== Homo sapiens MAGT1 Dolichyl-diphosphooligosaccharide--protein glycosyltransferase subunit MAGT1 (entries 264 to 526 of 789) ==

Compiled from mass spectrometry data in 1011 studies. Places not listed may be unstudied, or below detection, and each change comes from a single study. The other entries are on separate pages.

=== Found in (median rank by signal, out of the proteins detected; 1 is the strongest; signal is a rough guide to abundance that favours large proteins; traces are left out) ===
- intracellular in epithelial cells (Pseudomonas aeruginosa with Homo sapiens)	rank 1600 of 4200 (1 study)
- THP-1 macrophages	rank 1800 of 5200 (6 studies, 820 to 4400)
- lung tumor	rank 1800 of 5100 (4 studies, 1300 to 2700)
- AMO-1 cells	rank 1800 of 5300 (1 study)
- cervical squamous cell carcinoma cells	rank 2000 of 6300 (1 study)
- HFF-1 cells (Homo sapiens with Human betaherpesvirus 5)	rank 1800 of 5100 (1 study)
- umbilical vein endothelial cells	rank 1800 of 5400 (5 studies, 810 to 2600)
- gingival fibroblasts (Homo sapiens with Human alphaherpesvirus 1)	rank 1800 of 5200 (1 study)
- U251 cells	rank 2000 of 6600 (2 studies, 1600 to 2400)
- ReN-derived astrocytes	rank 1200 of 2300 (1 study)
- dermal lymphatic endothelial cells	rank 1700 of 4600 (1 study)
- MDA-MB-231 cells	rank 1700 of 4800 (26 studies, middle half 1200 to 2300)
- iPSC-derived cardioids	rank 1700 of 4600 (1 study)
- Huh7 cells (Homo sapiens with Dengue virus)	rank 1100 of 1800 (1 study)
- T24 cells	rank 1900 of 5700 (3 studies, 1500 to 2800)
- aortic smooth muscle cells	rank 1800 of 5300 (1 study)
- Ramos cells	rank 2100 of 6700 (2 studies, 1300 to 2800)
- KG-1 cells	rank 2000 of 6000 (1 study)
- pancreatic stroma	rank 1100 of 2000 (1 study)
- peripheral blood leukemia cells	rank 1900 of 5600 (3 studies, 1600 to 2100)
- VL-17A cells	rank 2000 of 6100 (1 study)
- SNU-C5 cells	rank 2300 of 8000 (1 study)
- MIA PaCa-2 cells	rank 2000 of 6100 (9 studies, middle half 1800 to 2800)
- HepAD38 cells	rank 1700 of 4400 (1 study)
- BE(2)-C cells	rank 2200 of 7400 (1 study)
- alveoli	rank 960 of 1400 (1 study)
- colorectal adenoma	rank 1900 of 5200 (2 studies, 700 to 3000)
- NCI-H838 cells	rank 1400 of 3100 (1 study)
- urothelial tumor cells	rank 1600 of 3700 (1 study)
- U1 cells (Homo sapiens with Human immunodeficiency virus 1)	rank 2100 of 6400 (1 study)
- HMy2.C1R cells	rank 2300 of 7700 (1 study)
- OECM-1 cells	rank 2100 of 6700 (1 study)
- foreskin fibroblasts	rank 1900 of 5100 (2 studies, 1600 to 2100)
- NALM-6 cells	rank 2300 of 8100 (1 study)
- iPSC-derived cardiomyocytes	rank 2000 of 6200 (5 studies, 1700 to 2800)
- activated CD4+ T cells	rank 1500 of 3400 (1 study)
- SD-1 cells	rank 2000 of 5700 (1 study)
- iris	rank 1400 of 2800 (1 study)
- LS180 cells	rank 2700 of 11000 (1 study)
- iPSC-derived podocytes	rank 1500 of 3400 (1 study)
- A549 cells (Homo sapiens with Influenza B virus)	rank 1900 of 5300 (1 study)
- Capan-2 cells	rank 1800 of 4900 (1 study)
- U-87 MG cells	rank 2300 of 7400 (3 studies, 510 to 2400)
- brainstem organoids	rank 1500 of 3000 (1 study)
- CD34+ bone marrow cells	rank 1700 of 4100 (1 study)
- MM.1S cells	rank 2000 of 5600 (8 studies, middle half 1700 to 2500)
- SCC-25 cells	rank 1500 of 3300 (1 study)
- PeTa cells	rank 1600 of 3700 (1 study)
- lung microvascular endothelial cells	rank 1800 of 4600 (1 study)
- HEK293 cells	rank 2200 of 6800 (36 studies, middle half 1800 to 3100)
- MDA-MB-231-LM2 cells	rank 2000 of 5600 (1 study)
- B-ALL cells	rank 1100 of 1800 (1 study)
- myocardium	rank 1400 of 2800 (1 study)
- amniotic fluid cells	rank 1400 of 2700 (1 study)
- LX-2 cells	rank 2300 of 7300 (2 studies, 1800 to 2800)
- H226 cells	rank 1500 of 3100 (1 study)
- cardiac organoids	rank 1900 of 5200 (2 studies, 1000 to 2900)
- A549 cells	rank 2200 of 6400 (24 studies, middle half 1600 to 2400)
- A549-ACE2 cells	rank 2000 of 5700 (3 studies, 1500 to 3000)
- pancreatic ductal adenocarcinoma xenograft (Homo sapiens with Mus musculus)	rank 1400 of 2800 (1 study)
- HPAF-II cells	rank 1400 of 2700 (3 studies, 1000 to 1900)
- RCC4 cells	rank 2200 of 6300 (1 study)
- blood neutrophils	rank 1700 of 3900 (6 studies, 710 to 2200)
- iPSC-derived macrophages	rank 1800 of 4500 (4 studies, 1400 to 2700)
- OVSAHO cells	rank 1900 of 5000 (1 study)
- Mono-Mac-6 cells	rank 2100 of 6000 (1 study)
- differentiated neurons	rank 1500 of 3200 (1 study)
- PNT1A cells	rank 2000 of 5300 (1 study)
- UPMM2 cells	rank 1500 of 3000 (1 study)
- ARPE-19 cells	rank 2200 of 6600 (2 studies, 1900 to 2600)
- Huh7 cells (Homo sapiens with Severe acute respiratory syndrome coronavirus 2)	rank 2100 of 5900 (2 studies, 1600 to 2600)
- iPSC-derived retinal pigment epithelium	rank 2400 of 7600 (1 study)
- MDA-MB-435 cells	rank 1200 of 2000 (1 study)
- myoblasts (Homo sapiens with Zika virus)	rank 1600 of 3300 (1 study)
- keratinocytes	rank 1700 of 4000 (5 studies, 740 to 2200)
- stratum corneum	rank 1600 of 3500 (1 study)
- HT-1080 cells	rank 2000 of 5000 (5 studies, 1500 to 2300)
- OV231 cells	rank 2300 of 7200 (1 study)
- heart	rank 1800 of 4200 (3 studies, 1200 to 2100)
- MAST109 cells	rank 2600 of 8700 (1 study)
- HEL cells	rank 2100 of 5500 (1 study)
- peripheral blood mononuclear cells	rank 2200 of 6100 (4 studies, 1100 to 2800)
- SUM159PT cells	rank 2100 of 5600 (5 studies, 1800 to 4000)
- osteoblasts	rank 2300 of 7100 (1 study)
- iPSC-derived midbrain dopaminergic neurons	rank 2300 of 6800 (2 studies, 1800 to 2800)
- neural stem cells	rank 2600 of 8400 (2 studies, 1200 to 3900)
- rectal cancer	rank 1800 of 4000 (1 study)
- CHP-212 cells	rank 1200 of 1900 (1 study)
- SK-OV-3 cells	rank 2000 of 4900 (2 studies, 1900 to 2000)
- skeletal muscle	rank 1700 of 3600 (6 studies, 1300 to 1700)
- NB4 cells	rank 2200 of 6000 (1 study)
- EBC-1 cells	rank 2400 of 7100 (1 study)
- A549 cells (Homo sapiens with Human adenovirus C serotype 5)	rank 2100 of 5600 (1 study)
- induced regulatory T cells	rank 1700 of 3500 (1 study)
- pancreatic β-like cell spheroids	rank 1400 of 2400 (1 study)
- HBLAK cells	rank 1400 of 2400 (1 study)
- NCI-H1568 cells	rank 2400 of 7200 (1 study)
- kidney tubular epithelial cells	rank 2800 of 9200 (1 study)
- U937 cells	rank 2100 of 5400 (6 studies, 1700 to 2400)
- diffuse intrinsic pontine glioma cells	rank 1700 of 3300 (1 study)
- A673 cells	rank 2200 of 5900 (2 studies, 1700 to 2700)
- SK-MEL-2 cells	rank 2300 of 6600 (1 study)
- SH-SY5Y cells	rank 2500 of 7500 (11 studies, middle half 2100 to 3900)
- MCF-7 cells	rank 2300 of 6400 (21 studies, middle half 1800 to 2600)
- stem cell-derived cerebral organoids	rank 2200 of 5600 (1 study)
- MM6 cells	rank 2200 of 5900 (1 study)
- embryoid bodies	rank 2500 of 7200 (1 study)
- OPM-2 cells	rank 2600 of 8100 (1 study)
- Caco-2 cells	rank 1900 of 4500 (5 studies, 850 to 3100)
- A549-ACE2 cells (Homo sapiens with Severe acute respiratory syndrome-related coronavirus)	rank 2200 of 5700 (1 study)
- SF188 cells	rank 1500 of 2800 (1 study)
- soleus muscle	rank 1700 of 3600 (1 study)
- stem cell-derived islets	rank 2000 of 4700 (1 study)
- SIG-M5 cells	rank 2200 of 5800 (1 study)
- HepaRG cells	rank 1400 of 2400 (1 study)
- adipose tissue mast cells	rank 1600 of 3000 (1 study)
- BxPC-3 cells	rank 1400 of 2400 (1 study)
- MCF10A cells	rank 2300 of 6300 (7 studies, 1300 to 3600)
- blood	rank 1700 of 3400 (1 study)
- HMEC-1 cells	rank 1700 of 3300 (1 study)
- MNT-1 cells	rank 2200 of 5800 (2 studies, 2100 to 2300)
- pheochromocytoma cells	rank 1800 of 3600 (1 study)
- OVCAR-8 cells	rank 2300 of 6000 (1 study)
- acute myeloid leukemia cells	rank 1900 of 4300 (1 study)
- epidermis	rank 1300 of 1900 (1 study)
- T47D cells	rank 2000 of 4700 (6 studies, 1700 to 2200)
- choroid plexus organoids	rank 2300 of 6300 (1 study)
- JHOC-5 cells	rank 2400 of 6900 (2 studies, 2000 to 2900)
- hepatocyte spheroids	rank 1700 of 3200 (3 studies, 1100 to 1700)
- colon mucosa	rank 2000 of 4600 (2 studies, 1400 to 2600)
- skeletal muscle myotubes	rank 1700 of 3400 (2 studies)
- Panc 10.05 cells	rank 2200 of 5500 (1 study)
- PSN1 cells	rank 2800 of 8900 (1 study)
- embryonic stem cells	rank 2500 of 7200 (5 studies, 1100 to 3200)
- HMC3 cells	rank 2700 of 8100 (2 studies, 2000 to 3400)
- myoblasts	rank 1700 of 3400 (1 study)
- MDA-MB-468 cells	rank 2300 of 6200 (4 studies, 2300 to 2500)
- granulosa cells	rank 1900 of 4000 (4 studies, 1200 to 2600)
- MOLT-4 cells	rank 2300 of 6100 (1 study)
- HK-2 cells (Homo sapiens with Severe acute respiratory syndrome coronavirus 2)	rank 2000 of 4300 (1 study)
- alveolar type 2 epithelial cells	rank 1500 of 2600 (1 study)
- NCI-H660 cells	rank 2900 of 9500 (1 study)
- SiHa cells (Homo sapiens with Human papillomavirus type 16)	rank 1900 of 3900 (1 study)
- ChiPS4 cells	rank 1900 of 3900 (1 study)
- bladder cancer cell lines	rank 2100 of 4900 (1 study)
- BT-20 cells	rank 2300 of 6000 (2 studies, 2300 to 2400)
- sperm	rank 2100 of 5000 (4 studies, 1000 to 2600)
- oral squamous cell carcinoma	rank 2000 of 4600 (1 study)
- peripheral blood leukocytes	rank 1900 of 4100 (1 study)
- WaGa cells (Homo sapiens with Merkel cell polyomavirus)	rank 2000 of 4200 (1 study)
- MEG-01 cells	rank 2600 of 7300 (2 studies, 1900 to 3300)
- VCaP cells	rank 2400 of 6300 (2 studies, 2000 to 2800)
- mesenchymal stem cells	rank 2100 of 4800 (4 studies, 730 to 3600)
- NCI-H1650 cells	rank 1800 of 3300 (1 study)
- PLB-985 cells	rank 2400 of 5900 (1 study)
- OCI-Ly1 cells	rank 2700 of 7900 (1 study)
- pancreatic tumor	rank 2800 of 8200 (2 studies, 2200 to 3400)
- DKFZ-BT40 cells	rank 2300 of 5600 (1 study)
- ES-2 cells	rank 2200 of 4800 (1 study)
- metastatic tumor	rank 1400 of 2100 (1 study)
- skin mast cells	rank 1700 of 2900 (1 study)
- T-REx-293 cells	rank 2600 of 7100 (2 studies, 2200 to 3000)
- low-grade serous ovarian carcinoma cell lines	rank 2300 of 5500 (1 study)
- melanoma	rank 2700 of 7300 (3 studies, 1400 to 3600)
- colorectal tumor	rank 2200 of 5100 (4 studies, 1500 to 3000)
- HEK293T cells	rank 2400 of 5800 (29 studies, middle half 2000 to 2800)
- CD8+ T cells	rank 1400 of 2100 (1 study)
- sputum	rank 1600 of 2600 (1 study)
- H4 neuroglioma cells	rank 1900 of 3500 (1 study)
- low-density neutrophils	rank 1800 of 3200 (1 study)
- ML-2 cells	rank 2400 of 5800 (1 study)
- UT-7 cells	rank 2400 of 5900 (1 study)
- hCMEC/D3 cells	rank 2400 of 5500 (2 studies, 1900 to 2800)
- A549-ACE2 cells (Homo sapiens with Severe acute respiratory syndrome coronavirus 2)	rank 2400 of 5700 (3 studies, 1600 to 3100)
- AML blasts	rank 2400 of 5800 (2 studies, 1600 to 3200)
- 143B cells	rank 2200 of 4500 (1 study)
- mesangial cells	rank 2700 of 6800 (1 study)
- 2-cell embryo	rank 2500 of 6100 (1 study)
- cortical organoids	rank 2300 of 4900 (2 studies, 1700 to 2800)
- brown adipocytes	rank 1800 of 3100 (1 study)
- cancer-associated fibroblasts	rank 2700 of 6700 (2 studies, 2400 to 2900)
- visceral adipose tissue	rank 1500 of 2300 (1 study)
- RKO cells	rank 2500 of 5900 (7 studies, 2100 to 3600)
- OMM2.5 cells	rank 1900 of 3400 (1 study)
- OCI-AML3 cells	rank 2300 of 5100 (2 studies, 1800 to 2800)
- right atrial appendage	rank 2000 of 3900 (1 study)
- C1R cells	rank 1500 of 2200 (1 study)
- ovarian clear cell carcinoma cells	rank 2600 of 6100 (1 study)
- Caco-2 cells (Homo sapiens with Severe acute respiratory syndrome coronavirus 2)	rank 2300 of 5100 (4 studies, 1600 to 3000)
- germinal vesicle oocytes	rank 2500 of 6000 (1 study)
- patient-derived glioblastoma cells	rank 2100 of 4100 (1 study)
- LGG275 astrocytoma cells	rank 2400 of 5300 (1 study)
- iPSC-derived neuronal cells	rank 2900 of 7600 (1 study)
- PEER cells	rank 1900 of 3400 (1 study)
- ERα-CALUX cells	rank 2300 of 4700 (1 study)
- HBEC3-KT cells	rank 2200 of 4600 (1 study)
- left ventricle myocardium	rank 1800 of 2800 (1 study)
- bronchial epithelial cells (Homo sapiens with Severe acute respiratory syndrome coronavirus 2)	rank 2400 of 5400 (1 study)
- pancreatic cancer cells	rank 2600 of 6300 (3 studies, 1200 to 2900)
- AsPC-1 cells	rank 2400 of 5300 (2 studies, 2200 to 2700)
- DU145 cells	rank 2600 of 6200 (2 studies, 2000 to 3200)
- organotypic epidermis	rank 2700 of 6700 (1 study)
- U2OS cells	rank 2600 of 5900 (16 studies, middle half 1800 to 3000)
- pluripotent stem cells	rank 2500 of 5600 (1 study)
- ileum	rank 2000 of 3500 (1 study)
- HPAC cells	rank 2600 of 6100 (1 study)
- SKM-1 cells	rank 2600 of 6000 (1 study)
- HCT116 cells	rank 2600 of 5900 (24 studies, middle half 2200 to 2900)
- BeWo b30 cells	rank 2100 of 4000 (1 study)
- HaCaT cells	rank 3100 of 8400 (3 studies, 2000 to 3500)
- kidney	rank 2300 of 4800 (2 studies, 2000 to 2700)
- olfactory neuroepithelial cells	rank 1800 of 2900 (1 study)
- iPSC-derived cardiomyocyte differentiation culture	rank 2300 of 4400 (1 study)
- A375R cells	rank 2600 of 5600 (1 study)
- KM12L4a cells	rank 2600 of 5600 (1 study)
- RPTEC/TERT1 cells	rank 2200 of 4000 (1 study)
- HEL92.1.7 cells	rank 2600 of 5800 (1 study)
- bronchial epithelial cells (Homo sapiens with Severe acute respiratory syndrome-related coronavirus)	rank 2500 of 5400 (1 study)
- Expi293F cells	rank 2000 of 3400 (1 study)
- kidney cortex	rank 2700 of 6200 (1 study)
- NB1 cells	rank 3200 of 8300 (2 studies, 3100 to 3300)
- hTERT RPE-1 cells	rank 3100 of 7800 (2 studies, 2700 to 3500)
- iPSC-derived midbrain progenitor cells	rank 2800 of 6700 (1 study)
- induced neurons	rank 3000 of 7600 (3 studies, 1900 to 3500)
- CD4+CCR6+ T cells	rank 2500 of 5000 (1 study)
- MO3.13 cells	rank 2000 of 3200 (1 study)
- GAMG cells	rank 2900 of 7000 (2 studies)
- SW1990 cells	rank 2900 of 7000 (1 study)
- KYSE-270 cells	rank 3200 of 8300 (1 study)
- RPE1 cells	rank 2500 of 5100 (2 studies, 2400 to 2600)
- Panc-1 cells	rank 2900 of 6600 (5 studies, 1800 to 3200)
- iPSC-derived microglia	rank 2800 of 6500 (3 studies, 1400 to 3800)
- tonsil	rank 2500 of 5000 (1 study)
- NCI-H929 cells	rank 3300 of 8500 (1 study)
- A549 cells (Homo sapiens with Severe acute respiratory syndrome coronavirus 2)	rank 2700 of 6000 (2 studies, 1900 to 3600)
- muscle-tendon tissue	rank 1900 of 3000 (1 study)
- stem cell-derived cardiomyocyte aggregates	rank 2200 of 4000 (1 study)
- RS4;11 cells	rank 2700 of 5800 (1 study)
- KMS-34 cells	rank 2400 of 4700 (1 study)
- SK-HEP-1 cells	rank 2200 of 3600 (1 study)
- LN-229 cells	rank 1900 of 2900 (1 study)
- medulloblastoma	rank 3200 of 8200 (1 study)
- pancreatic tumor epithelium	rank 2000 of 3200 (1 study)
- internal thoracic artery endothelial cells	rank 2000 of 3000 (1 study)
- PL-21 cells	rank 2700 of 5700 (1 study)
- Tig120 fibroblasts	rank 2100 of 3500 (1 study)
- HFF cells infected with parasites (Toxoplasma gondii with Homo sapiens)	rank 2300 of 4000 (1 study)
- left ventricle	rank 2800 of 6200 (3 studies, 2400 to 3600)
- Huh-7 Lunet cells	rank 1900 of 2700 (1 study)
- ABC-1 cells	rank 2100 of 3300 (1 study)
- medulloblastoma tumor	rank 3300 of 8300 (1 study)
- 1321N1 cells	rank 3800 of 11000 (1 study)
- K562 cells	rank 3000 of 6900 (14 studies, middle half 2900 to 3500)
- osteosarcoma cells	rank 3100 of 7100 (1 study)
- giant cell tumor of bone cells	rank 3100 of 7000 (1 study)
- SK-BR-3 cells	rank 2800 of 5700 (2 studies, 1800 to 3700)
- EOL-1 cells	rank 2800 of 5900 (1 study)
- HFFF2 cells (Homo sapiens with Human betaherpesvirus 5)	rank 3000 of 6800 (1 study)
- pancreatic neuroendocrine neoplasm	rank 3100 of 7000 (1 study)
- LP-1 cells	rank 3300 of 8100 (1 study)
- OCI-AML2 cells	rank 2900 of 6100 (1 study)
- MCF7 and T47D cells	rank 3200 of 7400 (1 study)
- NCI-H292 cells	rank 2900 of 6000 (1 study)